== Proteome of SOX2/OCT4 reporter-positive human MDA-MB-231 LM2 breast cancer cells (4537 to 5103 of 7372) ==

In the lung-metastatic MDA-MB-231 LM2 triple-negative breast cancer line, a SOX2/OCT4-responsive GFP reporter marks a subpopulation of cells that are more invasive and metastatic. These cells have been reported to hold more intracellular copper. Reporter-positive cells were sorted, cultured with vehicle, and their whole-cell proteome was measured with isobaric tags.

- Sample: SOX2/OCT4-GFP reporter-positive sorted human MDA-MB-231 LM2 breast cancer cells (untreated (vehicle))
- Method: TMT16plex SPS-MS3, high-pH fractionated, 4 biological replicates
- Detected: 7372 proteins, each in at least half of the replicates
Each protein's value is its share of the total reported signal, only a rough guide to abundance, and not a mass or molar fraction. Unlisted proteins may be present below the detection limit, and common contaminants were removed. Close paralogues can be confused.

INPP5K: 47 ppm; CLMN: 47 ppm; CNOT8: 47 ppm; RABGAP1L: 47 ppm; WASF1: 47 ppm; CCNB2: 47 ppm; HDAC4: 47 ppm; EEFSEC: 47 ppm; THEM6: 47 ppm; ERGIC3: 47 ppm; TRMT61A: 47 ppm; TSEN2: 47 ppm; APOBEC3G: 47 ppm; CCDC53: 47 ppm; NLRP2: 47 ppm; HRSP12: 47 ppm; NDUFA2: 47 ppm; BNIP3: 47 ppm; DDX59: 47 ppm; B3GNT1: 47 ppm; NUDT12: 47 ppm.
NFYC: 47 ppm; PCBP3: 46 ppm; FRMD8: 46 ppm; TMEM237: 46 ppm; TSPAN6: 46 ppm; STEEP1: 46 ppm; TFB2M: 46 ppm; MAPK7: 46 ppm; BIRC5: 46 ppm; HLCS: 46 ppm; ORC1: 46 ppm; ANKRD13A: 46 ppm; TRAPPC6B: 46 ppm; GABARAP: 46 ppm; RFC3: 46 ppm; LRCH4: 46 ppm; CDK11A: 46 ppm; NFIL3: 46 ppm; DOHH: 46 ppm; TAX1BP3: 46 ppm; RPP14: 46 ppm.
AAMDC: 46 ppm; PLK1: 46 ppm; CCDC9: 46 ppm; PLAT: 46 ppm; KDM1B: 46 ppm; PRKD3: 46 ppm; KCMF1: 46 ppm; PLCD3: 46 ppm; BANP: 46 ppm; ECSIT: 46 ppm; TFAP2C: 46 ppm; GPR108: 46 ppm; PIGK: 46 ppm; GOLGA7: 46 ppm; UQCC6: 46 ppm; KATNAL1: 46 ppm; SCML2: 46 ppm; SLC25A17: 46 ppm; CDC42EP1: 46 ppm; ERCC6: 46 ppm; MIOS: 46 ppm.
H3C1: 46 ppm; GTF2H4: 45 ppm; KATNA1: 45 ppm; GIT1: 45 ppm; GEMIN2: 45 ppm; MED30: 45 ppm; FITM2: 45 ppm; MED10: 45 ppm; FPGT: 45 ppm; PPP4C: 45 ppm; HDDC2: 45 ppm; RPAIN: 45 ppm; FANCL: 45 ppm; SUMO3: 45 ppm; PTP4A2: 45 ppm; CENPH: 45 ppm; PLD1: 45 ppm; PAN3: 45 ppm; RAI1: 45 ppm; SOX9: 45 ppm; SLC35B3: 45 ppm.
UBE2G1: 45 ppm; TLR2: 45 ppm; SCAMP4: 45 ppm; FHL3: 45 ppm; APCDD1L: 45 ppm; SUMO4: 45 ppm; NHP2: 45 ppm; PYGO2: 45 ppm; PEF1: 45 ppm; ZNF131: 45 ppm; ADGRA3: 45 ppm; WASHC2C: 45 ppm; NUS1: 45 ppm; cDNA FLJ45137 fis, clone BRAWH3038827, highly similar to Homo sapiens leucine-zipper-like transcriptional regulator, 1 (LZTR1) (Q6ZSY0): 45 ppm; VPS11: 45 ppm; MAPRE3: 45 ppm; CAV2: 45 ppm; DCTPP1: 45 ppm; HMG20B: 45 ppm; CENPV: 45 ppm; OSBPL6: 45 ppm.
ZNF830: 45 ppm; TENM3: 45 ppm; NQO1: 45 ppm; C9orf41: 44 ppm; RBFOX2: 44 ppm; GTF3C3: 44 ppm; DHODH: 44 ppm; C19orf70: 44 ppm; NDUFS6: 44 ppm; NISCH: 44 ppm; NEPRO: 44 ppm; ING1: 44 ppm; ARPC5L: 44 ppm; MT1E: 44 ppm; PLEKHF2: 44 ppm; TTC38: 44 ppm; FADS3: 44 ppm; SLC17A5: 44 ppm; NDFIP2: 44 ppm; KDM3A: 44 ppm; HDGFRP3: 44 ppm.
MRPL15: 44 ppm; RNF31: 44 ppm; PINX1: 44 ppm; MARF1: 44 ppm; RNF34: 44 ppm; KIF16B: 44 ppm; HMG20A: 44 ppm; NNMT: 44 ppm; PARD3B: 44 ppm; CHMP1A: 44 ppm; SNF8: 44 ppm; MBLAC2: 44 ppm; ZNF806: 44 ppm; BCL7B: 44 ppm; TRAPPC9: 44 ppm; SYDE1: 44 ppm; PSMB8: 44 ppm; SGTB: 44 ppm; FBXL6: 44 ppm; Epididymis secretory sperm binding protein (A0A384MDP3): 44 ppm; UBL7: 44 ppm.
GLIPR1: 44 ppm; RPS26: 44 ppm; SLC37A4: 44 ppm; GTF2A2: 44 ppm; ARID4A: 44 ppm; HDAC3: 44 ppm; UBTD1: 44 ppm; SMYD4: 44 ppm; SLC39A10: 44 ppm; MREG: 44 ppm; CARS2: 44 ppm; BNIP2: 44 ppm; SEC14L1: 44 ppm; ATG13: 44 ppm; RHOF: 44 ppm; GSK3A: 44 ppm; SCLT1: 44 ppm; AGTRAP-BRAF fusion protein (D7RF68): 44 ppm; BORCS6: 44 ppm; RELL1: 44 ppm; BABAM2: 44 ppm.
SGMS2: 44 ppm; SH3BGRL3: 44 ppm; TECPR2: 44 ppm; PYM1: 44 ppm; KMT2C: 43 ppm; SAMD1: 43 ppm; CPSF4: 43 ppm; CRELD2: 43 ppm; IAH1: 43 ppm; COX2: 43 ppm; SCPEP1: 43 ppm; RALGAPA2: 43 ppm; AGO1: 43 ppm; APOBEC3F: 43 ppm; HABP4: 43 ppm; OGFRL1: 43 ppm; TIMM9: 43 ppm; derp12: 43 ppm; SIX1: 43 ppm; MTMR3: 43 ppm; TRA2A: 43 ppm.
BRD9: 43 ppm; GOLT1B: 43 ppm; PRXL2B: 43 ppm; ABHD4: 43 ppm; TMEM263: 43 ppm; MAN2B1: 43 ppm; CNOT7: 43 ppm; KLHL7: 43 ppm; EVI2B: 43 ppm; RUNX2: 43 ppm; YPEL5: 43 ppm; RHPN2: 43 ppm; TRIT1: 43 ppm; EVI5L: 43 ppm; FUCA2: 43 ppm; Uncharacterized protein (A0A096LPI6): 43 ppm; PHKG2: 43 ppm; SLC7A6: 43 ppm; PLBD2: 43 ppm; SLC1A4: 43 ppm; ESAM: 43 ppm.
NBEAL2: 43 ppm; EMC10: 43 ppm; NGLY1: 43 ppm; PTBP3: 42 ppm; SHH: 42 ppm; DNAJC21: 42 ppm; RELB: 42 ppm; NSMCE2: 42 ppm; PPM1E: 42 ppm; PHRF1: 42 ppm; C1orf50: 42 ppm; CHMP3: 42 ppm; GGA2: 42 ppm; DDI2: 42 ppm; PEA15: 42 ppm; UBE2R2: 42 ppm; HGH1: 42 ppm; IFT172: 42 ppm; POP4: 42 ppm; HOMER3: 42 ppm; TBC1D7: 42 ppm.
SRXN1: 42 ppm; VMA22: 42 ppm; NDUFA8: 42 ppm; PSMC3IP: 42 ppm; SRFBP1: 42 ppm; ARL2BP: 42 ppm; ASAP2: 42 ppm; BTN2A1: 42 ppm; NACA2: 42 ppm; DPY30: 42 ppm; KDSR: 42 ppm; SERF2: 42 ppm; TMEM245: 42 ppm; GTF2E1: 42 ppm; TTPAL: 42 ppm; PIAS1: 42 ppm; BAG1: 42 ppm; GCNT2: 41 ppm; POLR2G: 41 ppm; TPRKB: 41 ppm; UBXN4: 41 ppm.
HLA-B: 41 ppm; BLOC1S1: 41 ppm; MIS18A: 41 ppm; ZFYVE26: 41 ppm; NDUFA7: 41 ppm; ATP7A: 41 ppm; MRPL41: 41 ppm; TRIM4: 41 ppm; DLST: 41 ppm; DDA1: 41 ppm; RBSN: 41 ppm; DMXL2: 41 ppm; MCUB: 41 ppm; TACSTD2: 41 ppm; ENDOD1: 41 ppm; MRPL24: 41 ppm; ZNF462: 41 ppm; MRPL16: 41 ppm; CSNK1D: 41 ppm; PIAS2: 41 ppm; PIR: 41 ppm.
ACTR6: 41 ppm; MAP2K5: 41 ppm; SORBS3: 41 ppm; ARL6IP4: 41 ppm; CWC25: 41 ppm; NAT1: 41 ppm; TMED1: 41 ppm; MMAB: 41 ppm; EIF4ENIF1: 41 ppm; MAPDA: 41 ppm; GNB4: 41 ppm; MIF: 41 ppm; cDNA FLJ61028, highly similar to Golgi SNAP receptor complex member 2 (B4E141): 41 ppm; TAGLN: 40 ppm; TIGAR: 40 ppm; TGS1: 40 ppm; AP4B1: 40 ppm; AASS: 40 ppm; COG8: 40 ppm; SELENOF: 40 ppm; SSH3: 40 ppm.
UTP23: 40 ppm; LAYN: 40 ppm; B3GAT3: 40 ppm; TMEM126A: 40 ppm; MBD1: 40 ppm; CIR1: 40 ppm; PHF21A: 40 ppm; SFXN2: 40 ppm; DAD1: 40 ppm; CHCHD3: 40 ppm; MCAT: 40 ppm; GNAQ: 40 ppm; ISG15: 40 ppm; TRABD: 40 ppm; RGS19: 40 ppm; NFKBIE: 40 ppm; KIAA2013: 40 ppm; CHD9: 40 ppm; ZBTB7A: 40 ppm; INTS5: 40 ppm; EXOSC3: 40 ppm.
MAD2L1BP: 40 ppm; BAP1: 40 ppm; EAPP: 40 ppm; TP53I3: 40 ppm; DNAL1: 40 ppm; LARP6: 40 ppm; FAM18B1: 40 ppm; PTOV1: 40 ppm; RHOBTB3: 40 ppm; NUSAP1: 40 ppm; CRTC1: 40 ppm; SETD7: 40 ppm; HJURP: 40 ppm; ERCC1: 40 ppm; TPCN1: 40 ppm; TBC1D22B: 40 ppm; ATP5IF1: 40 ppm; SMARCAL1: 40 ppm; MAMLD1: 40 ppm; NHEJ1: 40 ppm; TMEM30A: 40 ppm.
CYBA: 40 ppm; PLGRKT: 40 ppm; AGGF1: 40 ppm; NEURL4: 39 ppm; ZNF706: 39 ppm; OFD1: 39 ppm; UQCRH: 39 ppm; STBD1: 39 ppm; CEP85: 39 ppm; RUBCN: 39 ppm; EFR3A: 39 ppm; RALGPS2: 39 ppm; POU2F2: 39 ppm; GM2A: 39 ppm; NDUFB3: 39 ppm; SEPT8: 39 ppm; INPP4A: 39 ppm; RPP25: 39 ppm; PTRHD1: 39 ppm; HEXD: 39 ppm; LRRC8E: 39 ppm.
CDC37L1: 39 ppm; VAMP2: 39 ppm; ABCC5: 39 ppm; NUAK1: 39 ppm; MRPS34: 39 ppm; MAU2: 39 ppm; EIF2B2: 39 ppm; RAB43: 39 ppm; INO80: 39 ppm; DLC1: 39 ppm; RPS21: 39 ppm; CHAC2: 39 ppm; PPP2R5A: 39 ppm; TMX4: 39 ppm; GSTM1: 39 ppm; CD83: 39 ppm; SNIP1: 39 ppm; ZC3H12C: 39 ppm; C18orf21: 39 ppm; OPHN1: 38 ppm; OXSM: 38 ppm.
DNAJA3: 38 ppm; FAHD1: 38 ppm; DHRS4: 38 ppm; TCEB3: 38 ppm; PAXX: 38 ppm; SLC31A1: 38 ppm; POT1: 38 ppm; R3HDM1: 38 ppm; RBM45: 38 ppm; AVL9: 38 ppm; TACO1: 38 ppm; MRPL2: 38 ppm; CISD1: 38 ppm; LRP8: 38 ppm; RDH14: 38 ppm; VPS25: 38 ppm; ST7: 38 ppm; SYF2: 38 ppm; KDM4A: 38 ppm; REXO4: 38 ppm; CLASRP: 38 ppm.
LXN: 38 ppm; CDCA7L: 38 ppm; FOXK1: 38 ppm; ZFTRAF1: 38 ppm; HIST1H1E: 38 ppm; PPP4R3B: 38 ppm; GLRX2: 38 ppm; TLCD3A: 38 ppm; TIMM17A: 38 ppm; ZCCHC17: 38 ppm; ATP6V1F: 38 ppm; CCDC117: 38 ppm; PUDP: 38 ppm; TSR3: 38 ppm; KLHDC2: 38 ppm; CACTIN: 38 ppm; IGSF3: 38 ppm; FBLN1: 38 ppm; MYO10: 38 ppm; STX16: 38 ppm; ACVR2A: 37 ppm.
JAGN1: 37 ppm; CNBP: 37 ppm; TAF5: 37 ppm; COMM domain-containing protein (A0A2R8Y600): 37 ppm; ARNT: 37 ppm; SP3: 37 ppm; QTRT2: 37 ppm; STK38L: 37 ppm; ATP13A3: 37 ppm; TYSND1: 37 ppm; REXO1: 37 ppm; ING2: 37 ppm; ANTXR1: 37 ppm; ATAD3B: 37 ppm; ARL14EP: 37 ppm; PRR11: 37 ppm; PDSS1: 37 ppm; CHST7: 37 ppm; CCM2: 37 ppm; NECAP1: 37 ppm; ENG: 37 ppm.
WIPF1: 37 ppm; TRAF6: 37 ppm; UBA7: 37 ppm; PPP2R3C: 37 ppm; SPAG7: 37 ppm; DEF6: 37 ppm; GCA: 37 ppm; CD63: 37 ppm; BIRC2: 37 ppm; TXN2: 37 ppm; PEX3: 37 ppm; PRKRIP1: 37 ppm; FAM20B: 37 ppm; C14orf1: 37 ppm; FAM83G: 37 ppm; ZNF836: 37 ppm; FAT3: 37 ppm; NADK2: 37 ppm; DCAKD: 37 ppm; IFRD2: 37 ppm; DNM3: 37 ppm.
ARL5B: 37 ppm; RABEP2: 37 ppm; GSE1: 37 ppm; EIF4H: 36 ppm; ATP5PO: 36 ppm; TYW3: 36 ppm; RSBN1: 36 ppm; USE1: 36 ppm; CPA4: 36 ppm; NUDT15: 36 ppm; YRDC: 36 ppm; ARSB: 36 ppm; CHST3: 36 ppm; FAM193A: 36 ppm; Epididymis secretory sperm binding protein (A0A384NKN4): 36 ppm; SMAD2: 36 ppm; SMN1: 36 ppm; SEC11A: 36 ppm; KIF18A: 36 ppm; HRH1: 36 ppm; PLA2G12A: 36 ppm.
FAM98C: 36 ppm; C12orf43: 36 ppm; TRIM3: 36 ppm; DPY19L1: 36 ppm; CYTH2: 36 ppm; SURF2: 36 ppm; EIF4E2: 36 ppm; PHF12: 36 ppm; LRRC1: 36 ppm; RABL3: 36 ppm; MRPL34: 36 ppm; ARHGAP23: 36 ppm; DDX60: 36 ppm; ZNF703: 36 ppm; GLT8D1: 36 ppm; PAAT: 36 ppm; ZFYVE19: 36 ppm; CLEC16A: 36 ppm; KHDRBS3: 36 ppm; CLCN7: 36 ppm; RAB30: 36 ppm.
HLA-E: 36 ppm; FAM169A: 36 ppm; PCLAF: 36 ppm; PAFAH1B2: 36 ppm; Septin 6 isoform E (Q6B514): 36 ppm; Kunitz-type protease inhibitor 2 (K7EQZ3): 36 ppm; TIMMDC1: 36 ppm; ZNF384: 36 ppm; BCL2L12: 36 ppm; BET1: 36 ppm; PDCD2L: 36 ppm; ARHGEF26: 36 ppm; SKA2: 36 ppm; GFM2: 35 ppm; PMS2: 35 ppm; FAM241A: 35 ppm; DHRS1: 35 ppm; LENG1: 35 ppm; MRPL50: 35 ppm; Epididymis secretory sperm binding protein (A0A384ME65): 35 ppm; INTS15: 35 ppm.
BPGM: 35 ppm; APOL2: 35 ppm; CD274: 35 ppm; MFSD10: 35 ppm; DPH2: 35 ppm; AK6: 35 ppm; PCGF5: 35 ppm; CLTCL1: 35 ppm; ISG20: 35 ppm; KLHL11: 35 ppm; ANKZF1: 35 ppm; AARS2: 35 ppm; ASF1A: 35 ppm; GPSM2: 35 ppm; ANKIB1: 35 ppm; ELP5: 35 ppm; NECTIN3: 35 ppm; NCOA3: 35 ppm; EXT2: 35 ppm; GALT: 35 ppm; FOSL2: 35 ppm.
ACAD8: 35 ppm; ATG4C: 35 ppm; CCNA2: 35 ppm; AMOTL1: 35 ppm; IFRD1: 35 ppm; RBMX2: 35 ppm; RCN3: 35 ppm; RAB2B: 35 ppm; BRD1: 35 ppm; SETDB1: 35 ppm; RIPK4: 35 ppm; SMG7: 35 ppm; CEP152: 35 ppm; VMA21: 35 ppm; AP4S1: 35 ppm; LIMK1: 35 ppm; DDX51: 35 ppm; ACSF3: 35 ppm; RHOB: 35 ppm; SGOL1: 35 ppm; PPHLN1: 35 ppm.